Title: ABCD3 ATP binding cassette subfamily D member 3 in Canis lupus [F1P843]

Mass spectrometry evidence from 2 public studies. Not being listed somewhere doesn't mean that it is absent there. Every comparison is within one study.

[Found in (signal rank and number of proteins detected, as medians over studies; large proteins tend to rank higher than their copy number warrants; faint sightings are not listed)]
* endothelial colony-forming cells; rank 2100 of 7200 (1 study)

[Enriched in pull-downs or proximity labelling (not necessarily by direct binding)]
* anti-GFP pull-downs from MDCK-C7 cells expressing tagged human claudins or GFP; claudin 1 pull-down vs GFP alone: 3.6x (n=4)
* anti-GFP pull-downs from MDCK-C7 cells expressing tagged human claudins or GFP; claudin 10b pull-down vs GFP alone: 12x (n=4)
* anti-GFP pull-downs from MDCK-C7 cells expressing tagged human claudins or GFP; claudin 12 pull-down vs GFP alone: 3.1x (n=4)
* anti-GFP pull-downs from MDCK-C7 cells expressing tagged human claudins or GFP; claudin 14 pull-down vs GFP alone: 2.7x (n=4); this study has 8 more such comparisons